**N4bp2l2, NEDD4-binding protein 2-like 2, Mus musculus**

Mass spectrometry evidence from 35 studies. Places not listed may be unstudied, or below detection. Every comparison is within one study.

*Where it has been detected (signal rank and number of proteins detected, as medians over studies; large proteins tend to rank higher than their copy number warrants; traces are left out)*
IMG microglial cells  #2300 of 8300 (1 study)
hepatoma cells  #3000 of 8600 (1 study)
microglia  #2600 of 5600 (2 studies, 2300 to 2800)
femur  #2700 of 6200 (1 study)
forearm bone  #2900 of 6400 (1 study)
spermatogonia  #3000 of 5900 (2 studies, 2300 to 3600)
pelvis  #3000 of 6100 (1 study)
B cells  #3500 of 7500 (1 study)
activated CD4+ T cells  #3000 of 4800 (1 study)
round spermatids  #3600 of 7000 (1 study)
Th2 cells  #3800 of 7200 (1 study)
kidney  #3800 of 7100 (2 studies, 3400 to 4200)
MIN6 cells  #4300 of 8300 (1 study)
adipose tissue  #3900 of 6500 (1 study)
cortical neurons  #4500 of 8600 (1 study)
embryonic stem cells  #4200 of 6800 (5 studies, 3200 to 4700)
astrocytes  #4100 of 6200 (1 study)
spermatocytes  #4400 of 7000 (1 study)
subcutaneous adipose tissue  #4900 of 8700 (1 study)
podocytes  #4700 of 7400 (1 study)
CD8+ T cells  #4400 of 6500 (1 study)
CD4+ T cells  #4600 of 7100 (1 study)
colon epithelial cells  #5000 of 7700 (1 study)
Hepa 1-6 cells  #5300 of 7800 (1 study)
visceral adipose tissue  #5700 of 8700 (1 study)
ovary  #5500 of 7900 (1 study)
glomeruli  #6600 of 9700 (1 study)

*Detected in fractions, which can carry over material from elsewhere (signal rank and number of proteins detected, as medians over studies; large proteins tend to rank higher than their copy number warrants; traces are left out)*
liver, pericentric heterochromatin  #630 of 2100 (1 study)

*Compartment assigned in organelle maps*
nucleus  liver

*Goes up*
LPS and IL-4 (24 h) vs naive, in CD19+ B cells sorted from lymph nodes of adult C57BL/6 mice: 2.6x (n=3)
32 °C vs 37 °C, both in 350 mOsm/l medium, in quiescent primary lung fibroblasts from mice, grown to confluence in culture: 1.4x (n=2)
24 h 2D culture of primary hepatocytes vs whole liver, in primary hepatocytes isolated from liver of adult male C57BL/6NTac mice and 2D-cultured vs liver of adult male C57BL/6NTac mice: 1.8x (n=8)
round spermatids vs late diplotene spermatocytes, in sorted male germ cells from mouse testis: 1.6x (n=3)

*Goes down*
mTOR inhibitor (5 days) vs normal E4.5, in single pre-implantation mouse embryos: quantified only in E4.5 normal (n=4)
dTAG-V1 (24 h) vs DMSO, in ZFP143-FKBP knock-in E14 mouse embryonic stem cells: quantified only in DMSO (n=4)
6-AN/Cys@ZIF-8 (24 h) vs untreated, in mouse Hepa1-6 hepatoma cells: 1.5x (n=4)
IgE and IL-33 vs untreated, in cultured primary mouse mast cells: 2.6x (n=4)
IL-4 and IL-33 vs untreated, in cultured primary mouse mast cells: 1.7x (n=4)
IgE, IL-4 and IL-33 vs untreated, in cultured primary mouse mast cells: 3.3x (n=4)

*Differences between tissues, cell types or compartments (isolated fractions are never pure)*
kidney vs liver, ZT7, in Mus musculus nuclear extract: 2.2x lower (n=3)
lung vs liver, ZT7, in Mus musculus nuclear extract: 4.6x lower (n=3)

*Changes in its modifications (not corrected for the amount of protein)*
S35 phosphorylation (Q8JZS6): 32 °C vs 37 °C, both in 350 mOsm/l medium, in quiescent primary lung fibroblasts from mice, grown to confluence in culture: 1.7x higher (n=2)